## Proteins in Clostridium cellulovorans 743B cells grown on different carbon sources (rows 1–271 of 1626)

Clostridium cellulovorans is a strictly anaerobic, mesophilic bacterium that breaks down plant cell-wall polysaccharides with the cellulosome, a cell-surface complex. In the cellulosome, a scaffolding protein carrying cohesin modules binds glycoside hydrolases through their dockerin domains. Cells were grown on glucose, cellulose, galactomannan or pectin and sampled at different growth phases. Their lysates are combined here to give an overall picture of the cellular proteome.

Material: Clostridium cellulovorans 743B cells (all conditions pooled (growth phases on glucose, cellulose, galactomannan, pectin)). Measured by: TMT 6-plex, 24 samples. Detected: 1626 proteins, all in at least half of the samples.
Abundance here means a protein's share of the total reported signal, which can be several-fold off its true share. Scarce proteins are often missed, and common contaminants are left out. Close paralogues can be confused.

| Rank | Gene or accession | Description | Abundance (%) |
| --- | --- | --- | --- |
| 1 | 302576042 | hypothetical protein Clocel_0272 | 1.6 |
| 2 | 302579407 | translation elongation factor Tu | 1.5 |
| 3 | 302578508 | cellulosome anchoring protein cohesin region | 1.3 |
| 4 | 302577543 | formate acetyltransferase | 1.3 |
| 5 | 302577416 | pyruvate ferredoxin/flavodoxin oxidoreductase | 1.3 |
| 6 | 302575815 | extracellular solute-binding protein family 1 | 1.1 |
| 7 | 302578534 | Hemolysin-type calcium-binding region | 1 |
| 8 | 302578505 | glycoside hydrolase family 9 | 0.95 |
| 9 | 302578645 | chaperonin GroEL | 0.95 |
| 10 | 302576478 | glyceraldehyde-3-phosphate dehydrogenase, type I | 0.93 |
| 11 | 302577026 | Glu/Leu/Phe/Val dehydrogenase | 0.73 |
| 12 | 302578736 | acetyl-CoA acetyltransferase | 0.69 |
| 13 | 302578875 | extracellular solute-binding protein family 1 | 0.66 |
| 14 | 302577195 | pyruvate, phosphate dikinase | 0.66 |
| 15 | 302579394 | translation elongation factor G | 0.64 |
| 16 | 302578654 | Electron transfer flavoprotein alpha/beta-subunit | 0.61 |
| 17 | 302578084 | flagellin domain protein | 0.6 |
| 18 | 302577507 | translation elongation factor Ts | 0.57 |
| 19 | 302578653 | Electron transfer flavoprotein alpha/beta-subunit | 0.55 |
| 20 | 302578655 | acyl-CoA dehydrogenase domain-containing protein | 0.55 |
| 21 | 302577301 | trigger factor | 0.51 |
| 22 | 302576479 | Phosphoglycerate kinase | 0.51 |
| 23 | 302578533 | calcium binding hemolysin protein, putative | 0.51 |
| 24 | 302577157 | chaperone protein DnaK | 0.5 |
| 25 | 302576314 | fructose-1,6-bisphosphate aldolase, class II | 0.5 |
| 26 | 302578507 | glycoside hydrolase family 48 | 0.49 |
| 27 | 302576105 | phospho-2-dehydro-3-deoxyheptonate aldolase | 0.49 |
| 28 | 302578652 | 3-hydroxyacyl-CoA dehydrogenase NAD-binding | 0.48 |
| 29 | 302576470 | basic membrane lipoprotein | 0.48 |
| 30 | 302579402 | ribosomal protein L1 | 0.48 |
| 31 | 302576159 | glycosyltransferase 36 | 0.48 |
| 32 | 302578713 | preprotein translocase, SecA subunit | 0.47 |
| 33 | 302576273 | Heat shock protein Hsp90-like | 0.46 |
| 34 | 302576157 | pyruvate kinase | 0.43 |
| 35 | 302579398 | DNA-directed RNA polymerase, beta' subunit | 0.43 |
| 36 | 302579455 | histone family protein DNA-binding protein | 0.43 |
| 37 | 302577917 | hypothetical protein Clocel_2188 | 0.43 |
| 38 | 302577851 | phosphoglucomutase/phosphomannomutase alpha/beta/alpha domain I | 0.42 |
| 39 | 302579460 | PpiC-type peptidyl-prolyl cis-trans isomerase | 0.42 |
| 40 | 302577760 | phosphoserine aminotransferase | 0.42 |
| 41 | 302579399 | DNA-directed RNA polymerase, beta subunit | 0.37 |
| 42 | 302578727 | ATP synthase F1, beta subunit | 0.37 |
| 43 | 302579513 | ABC transporter related | 0.37 |
| 44 | 302577099 | extracellular solute-binding protein family 5 | 0.36 |
| 45 | 302576102 | chorismate synthase | 0.35 |
| 46 | 302579475 | iron-containing alcohol dehydrogenase | 0.34 |
| 47 | 302579362 | DNA-directed RNA polymerase, alpha subunit | 0.33 |
| 48 | 302579379 | 50S ribosomal protein L5 | 0.32 |
| 49 | 302579390 | ribosomal protein L4/L1e | 0.31 |
| 50 | 302576480 | triosephosphate isomerase | 0.31 |
| 51 | 302575809 | glycosyltransferase 36 | 0.31 |
| 52 | 302576103 | 3-phosphoshikimate 1-carboxyvinyltransferase | 0.31 |
| 53 | 302577066 | ketol-acid reductoisomerase | 0.3 |
| 54 | 302578556 | threonine synthase | 0.3 |
| 55 | 302579388 | ribosomal protein L2 | 0.3 |
| 56 | 302579527 | glutamine synthetase catalytic region | 0.3 |
| 57 | 302578170 | Isocitrate dehydrogenase (NAD(+)) | 0.3 |
| 58 | 302576147 | Rubrerythrin | 0.3 |
| 59 | 302577520 | translation initiation factor IF-2 | 0.29 |
| 60 | 302579344 | phosphoenolpyruvate-protein phosphotransferase | 0.28 |
| 61 | 302577336 | band 7 protein | 0.27 |
| 62 | 302577063 | 3-isopropylmalate dehydrogenase | 0.27 |
| 63 | 302576928 | Fibronectin type III domain protein | 0.27 |
| 64 | 302577392 | H+transporting two-sector ATPase alpha/beta subunit central region | 0.27 |
| 65 | 302576117 | isoleucyl-tRNA synthetase | 0.27 |
| 66 | 302578729 | ATP synthase F1, alpha subunit | 0.27 |
| 67 | 302575786 | DNA gyrase, A subunit | 0.26 |
| 68 | 302578297 | protein of unknown function DUF291 | 0.26 |
| 69 | 302578506 | glycoside hydrolase family 9 | 0.26 |
| 70 | 302577714 | aspartate-semialdehyde dehydrogenase | 0.26 |
| 71 | 302579541 | calcium-translocating P-type ATPase, PMCA-type | 0.26 |
| 72 | 302579418 | ATPase AAA-2 domain protein | 0.26 |
| 73 | 302577425 | CheA signal transduction histidine kinase | 0.26 |
| 74 | 302579391 | 50S ribosomal protein L3 | 0.26 |
| 75 | 302577146 | aconitate hydratase domain-containing protein | 0.26 |
| 76 | 302579753 | Extracellular ligand-binding receptor | 0.26 |
| 77 | 302577916 | hypothetical protein Clocel_2187 | 0.25 |
| 78 | 302578583 | glycoside hydrolase family 10 | 0.25 |
| 79 | 302578444 | beta-lactamase-inhibitor protein BLIP | 0.25 |
| 80 | 302577358 | glycoside hydrolase family 9 | 0.25 |
| 81 | 302579438 | lysyl-tRNA synthetase | 0.25 |
| 82 | 302576101 | chorismate mutase | 0.24 |
| 83 | 302577526 | polyribonucleotide nucleotidyltransferase | 0.24 |
| 84 | 302579333 | phosphate butyryltransferase | 0.24 |
| 85 | 302577749 | D-isomer specific 2-hydroxyacid dehydrogenase NAD-binding | 0.24 |
| 86 | 302577506 | ribosomal protein S2 | 0.23 |
| 87 | 302577473 | Inorganic diphosphatase | 0.23 |
| 88 | 302577398 | flavodoxin/nitric oxide synthase | 0.23 |
| 89 | 302579363 | ribosomal protein S4 | 0.23 |
| 90 | 302579364 | 30S ribosomal protein S11 | 0.23 |
| 91 | 302578656 | Enoyl-CoA hydratase/isomerase | 0.23 |
| 92 | 302577324 | extracellular solute-binding protein family 3 | 0.22 |
| 93 | 302579401 | ribosomal protein L10 | 0.22 |
| 94 | 302577327 | hypothetical protein Clocel_1592 | 0.22 |
| 95 | 302578381 | 3-dehydroquinate synthase | 0.22 |
| 96 | 302577420 | protein of unknown function DUF342 | 0.22 |
| 97 | 302578453 | cell shape determining protein, MreB/Mrl family | 0.22 |
| 98 | 302576378 | glycoside hydrolase family 5 | 0.21 |
| 99 | 302578702 | dTDP-glucose 4,6-dehydratase | 0.21 |
| 100 | 302579376 | ribosomal protein L6 | 0.21 |
| 101 | 302579400 | ribosomal protein L7/L12 | 0.21 |
| 102 | 302578558 | homoserine dehydrogenase | 0.21 |
| 103 | 302578703 | glucose-1-phosphate thymidylyltransferase | 0.21 |
| 104 | 302577393 | H+transporting two-sector ATPase alpha/beta subunit central region | 0.21 |
| 105 | 302578854 | Leucyl aminopeptidase | 0.21 |
| 106 | 302576481 | phosphoglycerate mutase, 2,3-bisphosphoglycerate-independent | 0.21 |
| 107 | 302579689 | protein of unknown function DUF534 | 0.2 |
| 108 | 302576302 | methyl-accepting chemotaxis sensory transducer | 0.2 |
| 109 | 302576879 | LPXTG-motif cell wall anchor domain protein | 0.2 |
| 110 | 302578565 | 6-phospho-beta-glucosidase | 0.19 |
| 111 | 302577067 | branched-chain amino acid aminotransferase | 0.19 |
| 112 | 302579802 | Rubrerythrin | 0.19 |
| 113 | 302579389 | Ribosomal protein L25/L23 | 0.19 |
| 114 | 302578621 | Putitive phosphate transport regulator | 0.19 |
| 115 | 302579374 | ribosomal protein S5 | 0.19 |
| 116 | 302579443 | ATP-dependent metalloprotease FtsH | 0.19 |
| 117 | 302579412 | prolyl-tRNA synthetase | 0.19 |
| 118 | 302575781 | DNA polymerase III, beta subunit | 0.19 |
| 119 | 302579721 | Peptidoglycan glycosyltransferase | 0.19 |
| 120 | 302575896 | PpiC-type peptidyl-prolyl cis-trans isomerase | 0.19 |
| 121 | 302579385 | ribosomal protein S3 | 0.19 |
| 122 | 302579532 | asparaginyl-tRNA synthetase | 0.19 |
| 123 | 302579026 | Cellulase | 0.19 |
| 124 | 302576349 | xylose isomerase | 0.18 |
| 125 | 302577105 | Glucose-6-phosphate isomerase | 0.18 |
| 126 | 302579381 | ribosomal protein L14 | 0.18 |
| 127 | 302578784 | toxic anion resistance family protein | 0.18 |
| 128 | 302576893 | phosphoenolpyruvate carboxylase | 0.18 |
| 129 | 302579361 | ribosomal protein L17 | 0.18 |
| 130 | 302577624 | acetate kinase | 0.18 |
| 131 | 302577053 | argininosuccinate synthase | 0.18 |
| 132 | 302579395 | ribosomal protein S7 | 0.18 |
| 133 | 302578425 | aspartate kinase | 0.18 |
| 134 | 302579403 | ribosomal protein L11 | 0.18 |
| 135 | 302578718 | S-adenosylmethionine synthetase | 0.18 |
| 136 | 302578353 | Glutamate synthase (ferredoxin) | 0.18 |
| 137 | 302578789 | glycoside hydrolase family 5 | 0.17 |
| 138 | 302577562 | alanyl-tRNA synthetase | 0.17 |
| 139 | 302579332 | butyrate kinase | 0.17 |
| 140 | 302578821 | uncharacterized conserved protein UCP033563 | 0.17 |
| 141 | 302579377 | ribosomal protein S8 | 0.17 |
| 142 | 302577042 | phospho-2-dehydro-3-deoxyheptonate aldolase | 0.17 |
| 143 | 302577616 | DAK2 domain fusion protein YloV | 0.17 |
| 144 | 302578463 | PTS system, glucose-specific IIBC subunit | 0.17 |
| 145 | 302579442 | Formate--tetrahydrofolate ligase | 0.17 |
| 146 | 302577846 | dTDP-4-dehydrorhamnose reductase | 0.17 |
| 147 | 302575792 | seryl-tRNA synthetase | 0.17 |
| 148 | 302576397 | protein of unknown function DUF214 | 0.17 |
| 149 | 302579713 | 6-phospho-beta-glucosidase | 0.17 |
| 150 | 302577517 | NusA antitermination factor | 0.16 |
| 151 | 302579375 | ribosomal protein L18 | 0.16 |
| 152 | 302579423 | Rfamily protein | 0.16 |
| 153 | 302578867 | Dockerin type 1 | 0.16 |
| 154 | 302579386 | ribosomal protein L22 | 0.16 |
| 155 | 302576041 | methionyl-tRNA synthetase | 0.16 |
| 156 | 302576832 | Dinitrogenase iron-molybdenum cofactor biosynthesis protein | 0.16 |
| 157 | 302577976 | Glucuronate isomerase | 0.16 |
| 158 | 302578850 | Ig domain protein group 2 domain protein | 0.16 |
| 159 | 302578171 | homocitrate synthase | 0.16 |
| 160 | 302578760 | CTP synthase | 0.15 |
| 161 | 302578579 | methionine synthase | 0.15 |
| 162 | 302579392 | ribosomal protein S10 | 0.15 |
| 163 | 302577806 | protein-export membrane protein SecD | 0.15 |
| 164 | 302579355 | ribosomal protein S9 | 0.15 |
| 165 | 302579789 | 3-oxoacyl-(acyl-carrier-protein) reductase | 0.15 |
| 166 | 302577387 | V-type ATPase 116 kDa subunit | 0.15 |
| 167 | 302578095 | NAD-dependent epimerase/dehydratase | 0.15 |
| 168 | 302577064 | dihydroxy-acid dehydratase | 0.15 |
| 169 | 302577736 | threonyl-tRNA synthetase | 0.15 |
| 170 | 302576437 | methyl-accepting chemotaxis sensory transducer | 0.14 |
| 171 | 302577887 | phenylalanyl-tRNA synthetase, beta subunit | 0.14 |
| 172 | 302579880 | carbon-monoxide dehydrogenase, catalytic subunit | 0.14 |
| 173 | 302577853 | Peptidase M16C associated domain protein | 0.14 |
| 174 | 302578419 | pyrroline-5-carboxylate reductase | 0.14 |
| 175 | 302577567 | RNA-metabolising metallo-beta-lactamase | 0.14 |
| 176 | 302579340 | thioredoxin | 0.14 |
| 177 | 302577712 | dihydrodipicolinate reductase | 0.14 |
| 178 | 302578426 | glycoside hydrolase family 9 | 0.14 |
| 179 | 302580012 | ribosomal protein S6 | 0.14 |
| 180 | 302576104 | Prephenate dehydrogenase | 0.14 |
| 181 | 302579578 | histidinol dehydrogenase | 0.14 |
| 182 | 302577978 | Mannitol dehydrogenase domain | 0.14 |
| 183 | 302577454 | fagellar hook-basal body protein | 0.14 |
| 184 | 302577011 | Transketolase domain-containing protein | 0.14 |
| 185 | 302579295 | ABC transporter related | 0.14 |
| 186 | 302578276 | glycoside hydrolase family 9 | 0.13 |
| 187 | 302577430 | CheC, inhibitor of MCP methylation / FliN fusion protein | 0.13 |
| 188 | 302577537 | Glycine hydroxymethyltransferase | 0.13 |
| 189 | 302578737 | UDP-N-acetylglucosamine 2-epimerase | 0.13 |
| 190 | 302577713 | dihydrodipicolinate synthase | 0.13 |
| 191 | 302579459 | PpiC-type peptidyl-prolyl cis-trans isomerase | 0.13 |
| 192 | 302577012 | Transketolase central region | 0.13 |
| 193 | 302578739 | uracil phosphoribosyltransferase | 0.13 |
| 194 | 302577675 | sporulation transcriptional activator Spo0A | 0.13 |
| 195 | 302578196 | response regulator receiver modulated CheW protein | 0.13 |
| 196 | 302579439 | transcription elongation factor GreA | 0.13 |
| 197 | 302575825 | transcriptional regulator, AbrB family | 0.13 |
| 198 | 302576276 | extracellular solute-binding protein family 1 | 0.13 |
| 199 | 302576429 | tyrosyl-tRNA synthetase | 0.13 |
| 200 | 302578299 | homoaconitate hydratase family protein | 0.13 |
| 201 | 302577852 | Orn/Lys/Arg decarboxylase major region | 0.13 |
| 202 | 302578485 | Alpha-galactosidase | 0.13 |
| 203 | 302577390 | H+transporting two-sector ATPase C (AC39) subunit | 0.13 |
| 204 | 302578646 | Chaperonin Cpn10 | 0.12 |
| 205 | 302576644 | methyl-accepting chemotaxis sensory transducer | 0.12 |
| 206 | 302578870 | glycosidase related protein | 0.12 |
| 207 | 302577988 | short-chain dehydrogenase/reductase SDR | 0.12 |
| 208 | 302577303 | ATP-dependent Clp protease, ATP-binding subunit ClpX | 0.12 |
| 209 | 302577983 | glycosyl hydrolase family 88 | 0.12 |
| 210 | 302577639 | ribosomal protein L19 | 0.12 |
| 211 | 302579715 | ABC transporter related | 0.12 |
| 212 | 302577798 | histidyl-tRNA synthetase | 0.12 |
| 213 | 302578963 | leucyl-tRNA synthetase | 0.12 |
| 214 | 302578794 | tRNA synthetase class II (D K and N) | 0.12 |
| 215 | 302579803 | desulfoferrodoxin | 0.12 |
| 216 | 302579979 | SEC-C motif domain protein | 0.12 |
| 217 | 302579496 | periplasmic binding protein/LacI transcriptional regulator | 0.12 |
| 218 | 302578204 | pyridoxal-phosphate dependent TrpB-like enzyme | 0.12 |
| 219 | 302579567 | periplasmic binding protein | 0.12 |
| 220 | 302578651 | glutamate synthase (NADPH), homotetrameric | 0.12 |
| 221 | 302577663 | protein of unknown function DUF322 | 0.12 |
| 222 | 302578501 | glycoside hydrolase family 9 | 0.12 |
| 223 | 302578107 | glucosamine/fructose-6-phosphate aminotransferase, isomerizing | 0.12 |
| 224 | 302576111 | anaerobic ribonucleoside-triphosphate reductase | 0.12 |
| 225 | 302577054 | argininosuccinate lyase | 0.11 |
| 226 | 302579788 | 3-oxoacyl-(acyl-carrier-protein) synthase 2 | 0.11 |
| 227 | 302578437 | ribosomal protein L21 | 0.11 |
| 228 | 302579701 | ABC transporter related | 0.11 |
| 229 | 302578594 | helix-turn-helix domain protein | 0.11 |
| 230 | 302578992 | glutaminyl-tRNA synthetase | 0.11 |
| 231 | 302579082 | glutamyl-tRNA synthetase | 0.11 |
| 232 | 302579365 | 30S ribosomal protein S13 | 0.11 |
| 233 | 302579575 | phosphoribosylformimino-5-aminoimidazole carboxamide ribotide isomerase | 0.11 |
| 234 | 302577737 | translation initiation factor IF-3 | 0.11 |
| 235 | 302579370 | adenylate kinase | 0.11 |
| 236 | 302577047 | LPXTG-motif cell wall anchor domain protein | 0.11 |
| 237 | 302577754 | hypothetical protein Clocel_2023 | 0.11 |
| 238 | 302577092 | DEAD/DEAH box helicase domain protein | 0.11 |
| 239 | 302579456 | MazG family protein | 0.11 |
| 240 | 302577689 | valyl-tRNA synthetase | 0.11 |
| 241 | 302577156 | GrpE protein | 0.11 |
| 242 | 302578094 | DegT/DnrJ/EryC1/StrS aminotransferase | 0.11 |
| 243 | 302578190 | amino acid adenylation domain protein | 0.11 |
| 244 | 302577150 | ribosomal protein S20 | 0.11 |
| 245 | 302580026 | glucose inhibited division protein A | 0.11 |
| 246 | 302575853 | PTS system, fructose subfamily, IIC subunit | 0.11 |
| 247 | 302575925 | Ig domain protein group 2 domain protein | 0.1 |
| 248 | 302579470 | aminotransferase class I and II | 0.1 |
| 249 | 302579801 | putative sulfonate/nitrate transport system substrate-binding protein | 0.1 |
| 250 | 302578872 | N-acylglucosamine 2-epimerase | 0.1 |
| 251 | 302577428 | CheW protein | 0.1 |
| 252 | 302576986 | extracellular solute-binding protein family 1 | 0.1 |
| 253 | 302577217 | glycoside hydrolase family 9 | 0.1 |
| 254 | 302576926 | hypothetical protein Clocel_1182 | 0.1 |
| 255 | 302576388 | Aldehyde Dehydrogenase | 0.1 |
| 256 | 302578884 | diguanylate phosphodiesterase | 0.1 |
| 257 | 302577302 | ATP-dependent Clp protease, proteolytic subunit ClpP | 0.1 |
| 258 | 302577357 | Pectate lyase/Amb allergen | 0.1 |
| 259 | 302578879 | glycoside hydrolase family 2 sugar binding | 0.1 |
| 260 | 302576122 | transcriptional regulator, LacI family | 0.1 |
| 261 | 302577805 | protein-export membrane protein SecF | 0.1 |
| 262 | 302579813 | methyl-accepting chemotaxis sensory transducer | 0.099 |
| 263 | 302577623 | phosphate acetyltransferase | 0.099 |
| 264 | 302579763 | O-acetylhomoserine/O-acetylserine sulfhydrylase | 0.098 |
| 265 | 302579382 | 30S ribosomal protein S17 | 0.097 |
| 266 | 302579467 | SpoVG family protein | 0.096 |
| 267 | 302579529 | protein of unknown function DUF520 | 0.096 |
| 268 | 302579380 | ribosomal protein L24 | 0.095 |
| 269 | 302576448 | putative threonyl-tRNA synthetase/uridine kinase | 0.094 |
| 270 | 302576510 | hypothetical protein Clocel_0752 | 0.093 |
| 271 | 302578302 | Dockerin type 1 | 0.093 |

The cellulosome scaffolding protein and the family 9 and 48 glycoside hydrolases rank among the most abundant proteins. Beside them sit glycolytic enzymes (glyceraldehyde-3-phosphate dehydrogenase, phosphoglycerate kinase, aldolase, triosephosphate isomerase) and the fermentative enzymes pyruvate formate-lyase and pyruvate:ferredoxin oxidoreductase. The electron transfer flavoprotein subunits, an acyl-CoA dehydrogenase, 3-hydroxyacyl-CoA dehydrogenase and acetyl-CoA acetyltransferase all rank high, consistent with an active butyrate-forming pathway.